## ydjL Uncharacterized zinc-type alcohol dehydrogenase-like protein YdjL, Escherichia coli

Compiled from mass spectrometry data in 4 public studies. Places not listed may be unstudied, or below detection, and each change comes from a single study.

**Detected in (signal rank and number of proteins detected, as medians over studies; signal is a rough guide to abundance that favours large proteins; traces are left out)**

  cultured cells (Escherichia coli with Escherichia phage hildybeyeler) | #770 of 2400 (1 study)
  biofilm | #1700 of 2500 (1 study)

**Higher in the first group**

  ssrA deletion vs wild type, mid-log in LB — Escherichia coli BW25113 cultures — 1.6x (n=3)
  ssrA deletion vs wild type, both with pMW118 vector — Escherichia coli BW25113 cultures carrying the pMW118 vector — 2.2x (n=3)

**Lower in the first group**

  corramycin (0.125x MIC) vs DMSO — Escherichia coli ATCC 25922 cells grown in LB to early stationary phase — quantified only in DMSO control (n=4)